**Fabp9, Fatty acid-binding protein 9 in Mus musculus [O08716]**

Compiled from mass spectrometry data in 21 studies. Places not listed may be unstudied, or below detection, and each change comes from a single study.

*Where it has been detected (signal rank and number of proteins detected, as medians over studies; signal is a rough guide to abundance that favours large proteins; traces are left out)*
- round spermatids; rank 50 of 5200 (1 study)
- testis; rank 86 of 4800 (10 studies, middle half 52 to 280)
- sperm; rank 260 of 4200 (3 studies, 82 to 330)
- epididymal white adipose tissue; rank 2300 of 4400 (1 study)
- spermatogonia; rank 2400 of 4600 (1 study)
- hippocampal graft (Homo sapiens with Mus musculus); rank 3700 of 7600 (1 study)
- cortical GFP-negative cells; rank 3100 of 4700 (1 study)

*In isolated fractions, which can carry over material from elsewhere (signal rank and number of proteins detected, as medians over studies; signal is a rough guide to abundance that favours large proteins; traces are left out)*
- testis, 80S ribosomes; rank 210 of 1400 (1 study)

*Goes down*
- testis of 11-month-old male mice; human aromatase overexpression (AROM+) vs wild type: 2.5× (n=3)
- testes of adult mice; Mov10l1 conditional knockout vs littermate control: 2.1× (n=5)
- testis of six-week-old male C57 mice; NHWD870 (4 mg/kg, 3 weeks) vs untreated: 1.7× (n=3)

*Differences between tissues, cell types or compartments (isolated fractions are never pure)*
- Mus musculus; cTECs vs mTECs: 3.5× lower (n=3)